Targeted metabolites in culture medium conditioned by untreated human BT-474 breast cancer cells

BT-474 human breast cancer cells were grown for 24 h in RPMI-1640 with dialysed serum and vehicle only, as the control for a dimethylmalonate dose series. The spent medium was extracted with methanol and measured with a targeted LC-MS/MS panel. Its contents reflect the medium formulation, modified by what the cells took up and released.

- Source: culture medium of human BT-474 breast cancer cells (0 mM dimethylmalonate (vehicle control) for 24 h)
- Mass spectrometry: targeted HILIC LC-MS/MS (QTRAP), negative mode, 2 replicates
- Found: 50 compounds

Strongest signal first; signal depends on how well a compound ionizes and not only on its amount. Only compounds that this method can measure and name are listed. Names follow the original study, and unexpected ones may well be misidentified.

1. Glucose
2. Glutamic acid
3. Arginine
4. Histidine
5. Glutamine
6. Methionine
7. Isoleucine
8. Tyrosine
9. Alanine
10. Aspartic acid
11. Cystine
12. Leucine
13. Pyridoxine
14. Ornithine
15. Valine
16. Nicotinamide
17. Tryptophan
18. Urea
19. Proline
20. Threonine
21. Lysine
22. Serine
23. Asparagine
24. CAR 2:0
25. Palmitic acid
26. Phenylalanine
27. Lactic acid
28. Biotin
29. Glycine
30. Malic acid
31. Pantothenic acid
32. Pyruvic acid
33. Choline
34. Taurine
35. 2-Oxoglutaric acid
36. Butyric acid
37. myo-Inositol
38. Folic acid
39. Citrulline
40. Uric acid
41. Cysteine
42. Succinic acid
43. Palmitoleic acid
44. Stearic acid
45. Myristic acid
46. Malonic acid
47. Cyanocobalamin
48. Riboflavin
49. Oxaloacetic acid
50. FAD

Glucose and the amino acids of the RPMI formulation dominate, together with added vitamins such as pyridoxine and nicotinamide. Lactate, which the cells secrete, is present but well below glucose.